PA 18:2_18:2

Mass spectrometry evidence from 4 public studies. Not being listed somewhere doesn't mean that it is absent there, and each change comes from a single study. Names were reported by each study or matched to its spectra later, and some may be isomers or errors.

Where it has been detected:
  liver (Mus musculus)  3 studies
  latex (Hevea brasiliensis)  1 study
  latex (Hevea guianensis)  1 study
  latex (Hevea pauciflora)  1 study
  latex (Hevea spruceana)  1 study